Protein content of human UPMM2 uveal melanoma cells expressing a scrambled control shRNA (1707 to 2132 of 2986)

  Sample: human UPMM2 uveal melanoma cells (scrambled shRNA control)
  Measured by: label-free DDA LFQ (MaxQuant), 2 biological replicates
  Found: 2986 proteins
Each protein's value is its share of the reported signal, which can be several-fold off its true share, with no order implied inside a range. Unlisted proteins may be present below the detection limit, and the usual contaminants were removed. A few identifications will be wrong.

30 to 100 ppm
ABCD3 (ATP-binding cassette sub-family D member 3); ACAA1 (3-ketoacyl-CoA thiolase, peroxisomal); ADPRS (ADP-ribosylhydrolase ARH3); AK1 (Adenylate kinase isoenzyme 1); AP1G2 (AP-1 complex subunit gamma-like 2); APPL1 (DCC-interacting protein 13-alpha); ARFIP1 (Arfaptin-1); ARHGAP17 (Rho GTPase-activating protein 17); ARL1 (ADP-ribosylation factor-like protein 1); ARL6IP5 (PRA1 family protein 3); ARL8B (ADP-ribosylation factor-like protein 8B); ARRB1 (Beta-arrestin-1); BAG3 (BAG family molecular chaperone regulator 3); CCDC22 (Coiled-coil domain-containing protein 22); CCDC6 (Coiled-coil domain-containing protein 6); CEACAM1 (Cell adhesion molecule CEACAM1); CELF1 (CUGBP Elav-like family member 1); CERS2 (Ceramide synthase 2); CFL2 (Cofilin-2); CHERP (Calcium homeostasis endoplasmic reticulum protein); CLASP2 (CLIP-associating protein 2); CMAS (N-acylneuraminate cytidylyltransferase); CNPY3 (Protein canopy homolog 3).
COG1 (Conserved oligomeric Golgi complex subunit 1); COG7 (Conserved oligomeric Golgi complex subunit 7); CSNK2B (Casein kinase II subunit beta); CSTF1 (Cleavage stimulation factor subunit 1); CUTA (Protein CutA); DAB2 (Disabled homolog 2); DAP3 (Small ribosomal subunit protein mS29); DDAH2 (Putative hydrolase DDAH2); DECR2 (Peroxisomal 2,4-dienoyl-CoA reductase [(3E)-enoyl-CoA-producing]); DHRS1 (Dehydrogenase/reductase SDR family member 1); DHTKD1 (2-oxoadipate dehydrogenase complex component E1); EIF2AK2 (Interferon-induced, double-stranded RNA-activated protein kinase); EIF3K (Eukaryotic translation initiation factor 3 subunit K); EIF5 (Eukaryotic translation initiation factor 5); ELAC2 (Zinc phosphodiesterase ELAC protein 2); ELOC (Elongin-C); EXOC3 (Exocyst complex component 3); FAM210B (Protein FAM210B, mitochondrial); FHIP2A (FHF complex subunit HOOK interacting protein 2A); FIS1 (Mitochondrial fission 1 protein); FN1 (Fibronectin); FNBP1 (Formin-binding protein 1); GGCT (Gamma-glutamylcyclotransferase).
GNL3 (Guanine nucleotide-binding protein-like 3); GUK1 (Guanylate kinase); H1-4 (Histone H1.4); H2AC6/H2AC25/H2AC4 (Histone H2A type 1-C); HDGFL2 (Hepatoma-derived growth factor-related protein 2); HSD17B8 ((3R)-3-hydroxyacyl-CoA dehydrogenase); HTATSF1 (17S U2 SnRNP complex component HTATSF1); IDH3G (Isocitrate dehydrogenase [NAD] subunit gamma, mitochondrial); IGF1R (Insulin-like growth factor 1 receptor); INPP4B (Inositol polyphosphate 4-phosphatase type II); KANK1 (KN motif and ankyrin repeat domain-containing protein 1); KLC4 (Kinesin light chain 4); KPNA3 (Importin subunit alpha-4); LAMA1 (Laminin subunit alpha-1); LRRN4CL (LRRN4 C-terminal-like protein); LUC7L3 (Luc7-like protein 3); MARCKSL1 (MARCKS-related protein); MCM2 (DNA replication licensing factor MCM2); MCM4 (DNA replication licensing factor MCM4); MCM5 (DNA replication licensing factor MCM5); MLANA (Melanoma antigen recognized by T-cells 1); MON2 (Protein MON2 homolog); MPST (3-mercaptopyruvate sulfurtransferase).
MRPL1 (Large ribosomal subunit protein uL1m); NAXD (ATP-dependent (S)-NAD(P)H-hydrate dehydratase); NBEAL1 (Neurobeachin-like protein 1); NBEAL2 (Neurobeachin-like protein 2); NHERF1 (Na(+)/H(+) exchange regulatory cofactor NHE-RF1); NIT1 (Deaminated glutathione amidase); NME1 (Nucleoside diphosphate kinase A); NME3 (Nucleoside diphosphate kinase 3); NRBP1 (Nuclear receptor-binding protein); NT5DC1 (5'-nucleotidase domain-containing protein 1); NUDT19 (Acyl-coenzyme A diphosphatase NUDT19); NUDT4 (Diphosphoinositol polyphosphate phosphohydrolase 2); NUP133 (Nuclear pore complex protein Nup133); NUP188 (Nucleoporin NUP188); NUP98 (Nuclear pore complex protein Nup98-Nup96); NXF1 (Nuclear RNA export factor 1); P2RX4 (P2X purinoceptor 4); PAFAH1B3 (Platelet-activating factor acetylhydrolase IB subunit alpha1); PCYT1A (Choline-phosphate cytidylyltransferase A); PDE12 (2',5'-phosphodiesterase 12); PGM3 (Phosphoacetylglucosamine mutase); PIP4K2C (Phosphatidylinositol 5-phosphate 4-kinase type-2 gamma); PITPNB (Phosphatidylinositol transfer protein beta isoform).
PKD2 (Polycystin-2); PLEKHA5 (Pleckstrin homology domain-containing family A member 5); PNKP (Bifunctional polynucleotide phosphatase/kinase); PRKRA (Interferon-inducible double-stranded RNA-dependent protein kinase activator A); PRPF31 (U4/U6 small nuclear ribonucleoprotein Prp31); PTGR3 (Prostaglandin reductase 3); QSOX2 (Sulfhydryl oxidase 2); RABEP2 (Rab GTPase-binding effector protein 2); RAF1 (RAF proto-oncogene serine/threonine-protein kinase); RAVER1 (Ribonucleoprotein PTB-binding 1); RELA (Transcription factor p65); RIDA (2-iminobutanoate/2-iminopropanoate deaminase); RPL27 (Large ribosomal subunit protein eL27); RRM2B (Ribonucleoside-diphosphate reductase subunit M2 B); SCAMP2 (Secretory carrier-associated membrane protein 2); SEC13 (Protein SEC13 homolog); SEC62 (Translocation protein SEC62); SIPA1 (Signal-induced proliferation-associated protein 1); SIRPA/SIRPB1 (Tyrosine-protein phosphatase non-receptor type substrate 1); SIRT5 (NAD-dependent protein deacylase sirtuin-5, mitochondrial); SLC30A9 (Proton-coupled zinc antiporter SLC30A9, mitochondrial); SMCHD1 (Structural maintenance of chromosomes flexible hinge domain-containing protein 1); SNRNP40 (U5 small nuclear ribonucleoprotein 40 kDa protein).
SOS1 (Son of sevenless homolog 1); SOX10/SOX8 (Transcription factor SOX-10); SPIRE1 (Protein spire homolog 1); SRRM1 (Serine/arginine repetitive matrix protein 1); SSR3 (Translocon-associated protein subunit gamma); ST3GAL1 (CMP-N-acetylneuraminate-beta-galactosamide-alpha-2,3-sialyltransferase 1); ST3GAL6 (Type 2 lactosamine alpha-2,3-sialyltransferase); STOM (Stomatin); STRN (Striatin); STRN4 (Striatin-4); STUB1 (E3 ubiquitin-protein ligase CHIP); SUB1 (Activated RNA polymerase II transcriptional coactivator p15); SYMPK (Symplekin); TAOK1 (Serine/threonine-protein kinase TAO1); TCIRG1 (V-type proton ATPase 116 kDa subunit a 3); TECR (Very-long-chain enoyl-CoA reductase); THOC2 (THO complex subunit 2); TMEM109 (Voltage-gated monoatomic cation channel TMEM109); TMEM63B (Mechanosensitive cation channel TMEM63B); TNPO2 (Transportin-2); TOLLIP (Toll-interacting protein); TP53I3 (Quinone oxidoreductase PIG3); TRIM32 (E3 ubiquitin-protein ligase TRIM32).
TRPV2 (Transient receptor potential cation channel subfamily V member 2); TUBA8 (Tubulin alpha-8 chain); TXNL1 (Thioredoxin-like protein 1); UBA3 (NEDD8-activating enzyme E1 catalytic subunit); UBA5 (Ubiquitin-like modifier-activating enzyme 5); UBE2K (Ubiquitin-conjugating enzyme E2 K); UBE2O ((E3-independent) E2 ubiquitin-conjugating enzyme); UBLCP1 (Ubiquitin-like domain-containing CTD phosphatase 1); UBXN6 (UBX domain-containing protein 6); USP39 (Ubiquitin carboxyl-terminal hydrolase 39); VAV2 (Guanine nucleotide exchange factor VAV2); VPS51 (Vacuolar protein sorting-associated protein 51 homolog); VPS53 (Vacuolar protein sorting-associated protein 53 homolog); YAP1 (Transcriptional coactivator YAP1); ZW10 (Centromere/kinetochore protein zw10 homolog).

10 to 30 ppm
ABCB7 (Iron-sulfur clusters transporter ABCB7, mitochondrial); ABCD1 (ATP-binding cassette sub-family D member 1); ABCF2 (ATP-binding cassette sub-family F member 2); ABHD17B (Alpha/beta hydrolase domain-containing protein 17B); ACBD5 (Acyl-CoA-binding domain-containing protein 5); ACIN1 (Apoptotic chromatin condensation inducer in the nucleus); ACP2 (Lysosomal acid phosphatase); ACSF3 (Malonate--CoA ligase ACSF3, mitochondrial).
ACTR1B (Beta-centractin); ADI1 (Acireductone dioxygenase); ADSS2 (Adenylosuccinate synthetase isozyme 2); AGO2 (Protein argonaute-2); AIFM2 (Ferroptosis suppressor protein 1); AIP (AH receptor-interacting protein); AK3 (GTP:AMP phosphotransferase AK3, mitochondrial); AKAP8L (A-kinase anchor protein 8-like).
ARFGAP2 (ADP-ribosylation factor GTPase-activating protein 2); ARFIP2 (Arfaptin-2); ASAP2 (Arf-GAP with SH3 domain, ANK repeat and PH domain-containing protein 2); ASCC3 (Activating signal cointegrator 1 complex subunit 3); ASNS (Asparagine synthetase [glutamine-hydrolyzing]); ATE1 (Arginyl-tRNA--protein transferase 1); ATP5F1D (ATP synthase F(1) complex subunit delta, mitochondrial); ATP7A (Copper-transporting ATPase 1).
B3GLCT (Beta-1,3-glucosyltransferase); BAG2 (BAG family molecular chaperone regulator 2); BOP1 (Ribosome biogenesis protein BOP1); CA14 (Carbonic anhydrase 14); CADM1 (Cell adhesion molecule 1); CARS2 (Probable cysteine--tRNA ligase, mitochondrial); CCDC51 (Mitochondrial potassium channel); CHORDC1 (Cysteine and histidine-rich domain-containing protein 1).
CHPF (Chondroitin sulfate synthase 2); CIAO1 (Probable cytosolic iron-sulfur protein assembly protein CIAO1); CISD2 (CDGSH iron-sulfur domain-containing protein 2); CLPTM1 (Putative lipid scramblase CLPTM1); CLYBL (Citramalyl-CoA lyase, mitochondrial); CNNM2 (Metal transporter CNNM2); COG5 (Conserved oligomeric Golgi complex subunit 5); COL19A1 (Collagen alpha-1(XIX) chain).
COL6A1 (Collagen alpha-1(VI) chain); COPS6 (COP9 signalosome complex subunit 6); COX20 (Cytochrome c oxidase assembly protein COX20, mitochondrial); CPSF3 (Cleavage and polyadenylation specificity factor subunit 3); CPT1A (Carnitine O-palmitoyltransferase 1, liver isoform); CRTAP (Cartilage-associated protein); CSNK1A1/CSNK1A1L (Casein kinase I isoform alpha); CSTF3 (Cleavage stimulation factor subunit 3).
CTBP2 (C-terminal-binding protein 2); CYB5B (Cytochrome b5 type B); CYP51A1 (Lanosterol 14-alpha demethylase); D2HGDH (D-2-hydroxyglutarate dehydrogenase, mitochondrial); DAD1 (Dolichyl-diphosphooligosaccharide--protein glycosyltransferase subunit DAD1); DAG1 (Dystroglycan 1); DCTD (Deoxycytidylate deaminase); DCTPP1 (dCTP pyrophosphatase 1).
DCXR (L-xylulose reductase); DDR2 (Discoidin domain-containing receptor 2); DDX18 (ATP-dependent RNA helicase DDX18); DDX20 (Probable ATP-dependent RNA helicase DDX20); DDX24 (ATP-dependent RNA helicase DDX24); DHX30 (ATP-dependent RNA helicase DHX30); DKC1 (H/ACA ribonucleoprotein complex subunit DKC1); DNAJA2 (DnaJ homolog subfamily A member 2).
DNAJC7 (DnaJ homolog subfamily C member 7); DNAJC8 (DnaJ homolog subfamily C member 8); DTD1 (D-aminoacyl-tRNA deacylase 1); EIF2B3 (Translation initiation factor eIF2B subunit gamma); ENAH (Protein enabled homolog); ERLEC1 (Endoplasmic reticulum lectin 1); ETHE1 (Persulfide dioxygenase ETHE1, mitochondrial); EVPL (Envoplakin).
EXOC7 (Exocyst complex component 7); FAM114A2 (Protein FAM114A2); FAM162A (Protein FAM162A); FBXO7 (F-box only protein 7); FHL1 (Four and a half LIM domains protein 1); FMN1 (Formin-1); FOXK1 (Forkhead box protein K1); GFM2 (Ribosome-releasing factor 2, mitochondrial).
GGA1 (ADP-ribosylation factor-binding protein GGA1); GMDS (GDP-mannose 4,6 dehydratase); GMPR2 (GMP reductase 2); GNA13 (Guanine nucleotide-binding protein subunit alpha-13); GNAI1 (Guanine nucleotide-binding protein G(i) subunit alpha-1); GNAI2 (Guanine nucleotide-binding protein G(i) subunit alpha-2); GNAQ (Guanine nucleotide-binding protein G(q) subunit alpha); GNPTAB (N-acetylglucosamine-1-phosphotransferase subunits alpha/beta).
GOLT1B (Vesicle transport protein GOT1B); GTPBP1 (GTP-binding protein 1); H2BC21/H2BC11 (Histone H2B type 2-E); HDAC4 (Histone deacetylase 4); HDAC6 (Protein deacetylase HDAC6); HEATR1 (HEAT repeat-containing protein 1); HMGA1 (High mobility group protein HMG-I/HMG-Y); HNRNPH3 (Heterogeneous nuclear ribonucleoprotein H3).
HSDL2 (Hydroxysteroid dehydrogenase-like protein 2); HSPA14 (Heat shock 70 kDa protein 14); HTRA1 (Serine protease HTRA1); IAH1 (Isoamyl acetate-hydrolyzing esterase 1 homolog); IGF2BP1 (Insulin-like growth factor 2 mRNA-binding protein 1); INPP5F (Phosphatidylinositide phosphatase SAC2); IRGQ (Immunity-related GTPase family Q protein); ITGA5 (Integrin alpha-5).
IWS1 (Protein IWS1 homolog); KDM1A (Lysine-specific histone demethylase 1A); KDSR (3-ketodihydrosphingosine reductase); L2HGDH (L-2-hydroxyglutarate dehydrogenase, mitochondrial); LARP4B (La-related protein 4B); LARS2 (Leucine--tRNA ligase, mitochondrial); LDB3 (LIM domain-binding protein 3); LHPP (Phospholysine phosphohistidine inorganic pyrophosphate phosphatase).
LXN (Latexin); LYPLAL1 (Lysophospholipase-like protein 1); MAGED2 (Melanoma-associated antigen D2); MAN2B1 (Lysosomal alpha-mannosidase); MAPRE3 (Microtubule-associated protein RP/EB family member 3); MARCKS (Myristoylated alanine-rich C-kinase substrate); MBNL1 (Muscleblind-like protein 1); MBOAT7 (Membrane-bound acylglycerophosphatidylinositol O-acyltransferase MBOAT7).
METTL16 (RNA N(6)-adenosine-methyltransferase METTL16); MGAT5 (Alpha-1,6-mannosylglycoprotein 6-beta-N-acetylglucosaminyltransferase A); MIA3 (Transport and Golgi organization protein 1 homolog); MRI1 (Methylthioribose-1-phosphate isomerase); MRPS7 (Small ribosomal subunit protein uS7m); MYO6 (Unconventional myosin-VI); NDRG3 (Protein NDRG3); NDUFA8 (NADH dehydrogenase [ubiquinone] 1 alpha subcomplex subunit 8).
NDUFAF7 (Protein arginine methyltransferase NDUFAF7, mitochondrial); NDUFB9 (NADH dehydrogenase [ubiquinone] 1 beta subcomplex subunit 9); NELFB (Negative elongation factor B); NEMF (Ribosome quality control complex subunit NEMF); NES (Nestin); NIF3L1 (NIF3-like protein 1); NOC2L (Nucleolar complex protein 2 homolog); NOLC1 (Nucleolar and coiled-body phosphoprotein 1).
NRBP2 (Nuclear receptor-binding protein 2); NRP2 (Neuropilin-2); NUCB2 (Nucleobindin-2); NUDT9 (ADP-ribose pyrophosphatase, mitochondrial); NUP107 (Nuclear pore complex protein Nup107); OPTN (Optineurin); OTUD6B (Deubiquitinase OTUD6B); PABPN1 (Polyadenylate-binding protein 2).
PAIP1 (Polyadenylate-binding protein-interacting protein 1); PBDC1 (Protein PBDC1); PCCA (Propionyl-CoA carboxylase alpha chain, mitochondrial); PCCB (Propionyl-CoA carboxylase beta chain, mitochondrial); PCYT2 (Ethanolamine-phosphate cytidylyltransferase); PDE4D (3',5'-cyclic-AMP phosphodiesterase 4D); PDK1 ([Pyruvate dehydrogenase (acetyl-transferring)] kinase isozyme 1, mitochondrial); PDLIM7 (PDZ and LIM domain protein 7).
PEA15 (Astrocytic phosphoprotein PEA-15); PFDN2 (Prefoldin subunit 2); PGP (Glycerol-3-phosphate phosphatase); PIGK (GPI-anchor transamidase); PIGT (GPI-anchor transamidase component PIGT); PIK3C2A (Phosphatidylinositol 4-phosphate 3-kinase C2 domain-containing subunit alpha); PIK3R2 (Phosphatidylinositol 3-kinase regulatory subunit beta); PKN1 (Serine/threonine-protein kinase N1).
PLBD2 (Putative phospholipase B-like 2); PLCB3 (1-phosphatidylinositol 4,5-bisphosphate phosphodiesterase beta-3); PLRG1 (Pleiotropic regulator 1); POLD1 (DNA polymerase delta catalytic subunit); POLR1A (DNA-directed RNA polymerase I subunit RPA1); POLR3A (DNA-directed RNA polymerase III subunit RPC1); POSTN (Periostin); PPIL1 (Peptidyl-prolyl cis-trans isomerase-like 1).
PPIL2 (RING-type E3 ubiquitin-protein ligase PPIL2); PPME1 (Protein phosphatase methylesterase 1); PPP1CC (Serine/threonine-protein phosphatase PP1-gamma catalytic subunit); PPP6R2 (Serine/threonine-protein phosphatase 6 regulatory subunit 2); PREB (Guanine nucleotide-exchange factor SEC12); PRP4K (Serine/threonine-protein kinase PRP4 homolog); PRPF3 (U4/U6 small nuclear ribonucleoprotein Prp3); PRPSAP2 (Phosphoribosyl pyrophosphate synthase-associated protein 2).
PRRC2A (Protein PRRC2A); PRRC2C (Proline rich coiled-coil 2C); PSME3 (Proteasome activator complex subunit 3); PSME4 (Proteasome activator complex subunit 4); PUM3 (Pumilio homolog 3); PUS7 (Pseudouridylate synthase 7 homolog); RAB6B (Ras-related protein Rab-6B); RABGAP1 (Rab GTPase-activating protein 1).
RAE1 (mRNA export factor RAE1); RANBP3 (Ran-binding protein 3); RB1CC1 (RB1-inducible coiled-coil protein 1); RBM26 (RNA-binding protein 26); REEP5 (Receptor expression-enhancing protein 5); RMDN3 (Regulator of microtubule dynamics protein 3); RNF214 (RING finger protein 214); RPL23A (Large ribosomal subunit protein uL23).
RPRD1B (Regulation of nuclear pre-mRNA domain-containing protein 1B); RPS24 (Small ribosomal subunit protein eS24); RPS26/RPS26P11 (Small ribosomal subunit protein eS26); RPS27L (Ribosomal protein eS27-like); RRAS (Ras-related protein R-Ras); RRM1 (Ribonucleoside-diphosphate reductase large subunit); RRP9 (U3 small nucleolar RNA-interacting protein 2); RSF1 (Remodeling and spacing factor 1).
RTCA (RNA 3'-terminal phosphate cyclase); RTN3 (Reticulon-3); SART1 (U4/U6.U5 tri-snRNP-associated protein 1); SCLY (Selenocysteine lyase); SCO1 (Protein SCO1 homolog, mitochondrial); SCP2 (Sterol carrier protein 2); SEC11A (Signal peptidase complex catalytic subunit SEC11A); SEPHS1 (Selenide, water dikinase 1).
SH3BGRL (Adapter SH3BGRL); SH3GLB1 (Endophilin-B1); SH3GLB2 (Endophilin-B2); SHMT1 (Serine hydroxymethyltransferase, cytosolic); SHTN1 (Shootin-1); SKIC8 (Superkiller complex protein 8); SLC12A7 (Solute carrier family 12 member 7); SLC12A9 (Solute carrier family 12 member 9).
SLC1A4 (Neutral amino acid transporter A); SLC1A5 (Neutral amino acid transporter B(0)); SLC27A3 (Long-chain fatty acid transport protein 3); SLK (STE20-like serine/threonine-protein kinase); SNRPA1 (U2 small nuclear ribonucleoprotein A'); SNRPE (Small nuclear ribonucleoprotein E); SNX12 (Sorting nexin-12); SNX3 (Sorting nexin-3).
SPTLC1 (Serine palmitoyltransferase 1); SRSF5 (Serine/arginine-rich splicing factor 5); SSH3 (Protein phosphatase Slingshot homolog 3); STAG2 (Cohesin subunit SA-2); STAT3 (Signal transducer and activator of transcription 3); STK24 (Serine/threonine-protein kinase 24); STX12 (Syntaxin-12); SUN2 (SUN domain-containing protein 2).
SYAP1 (Synapse-associated protein 1); SYNE1 (Nesprin-1); TBC1D22A (TBC1 domain family member 22A); TBK1 (Serine/threonine-protein kinase TBK1); TCF25 (Ribosome quality control complex subunit TCF25); TEX10 (Testis-expressed protein 10); TGOLN2 (Trans-Golgi network integral membrane protein 2); TIAM2 (Rho guanine nucleotide exchange factor TIAM2).
TM9SF1 (Transmembrane 9 superfamily member 1); TMED1 (Transmembrane emp24 domain-containing protein 1); TMED2 (Transmembrane emp24 domain-containing protein 2); TMEM126A (Transmembrane protein 126A); TMEM214 (Transmembrane protein 214); TOMM22 (Mitochondrial import receptor subunit TOM22 homolog); TOP2B (DNA topoisomerase 2-beta); TOR1AIP2 (Torsin-1A-interacting protein 2).
TRAPPC11 (Trafficking protein particle complex subunit 11); TRNT1 (CCA tRNA nucleotidyltransferase 1, mitochondrial); TSC2 (Tuberin); TUBGCP2 (Gamma-tubulin complex component 2); TUBGCP3 (Gamma-tubulin complex component 3); UBE4A (Ubiquitin conjugation factor E4 A); UBR5 (E3 ubiquitin-protein ligase UBR5); UFL1 (E3 UFM1-protein ligase 1).
UFSP2 (Ufm1-specific protease 2); UPF2 (Regulator of nonsense transcripts 2); UQCRH (Cytochrome b-c1 complex subunit 6, mitochondrial); USP8 (Ubiquitin carboxyl-terminal hydrolase 8); VBP1 (Prefoldin subunit 3); VKORC1 (Vitamin K epoxide reductase complex subunit 1); VNN1 (Pantetheinase); VPS26A (Vacuolar protein sorting-associated protein 26A).
VPS33A (Vacuolar protein sorting-associated protein 33A); VPS35L (VPS35 endosomal protein-sorting factor-like); VPS52 (Vacuolar protein sorting-associated protein 52 homolog); WDR18 (WD repeat-containing protein 18); WFS1 (Wolframin); WNK1 (Serine/threonine-protein kinase WNK1); YME1L1 (ATP-dependent zinc metalloprotease YME1L1); YTHDF3 (YTH domain-containing family protein 3).
ZC3H7A (Zinc finger CCCH domain-containing protein 7A).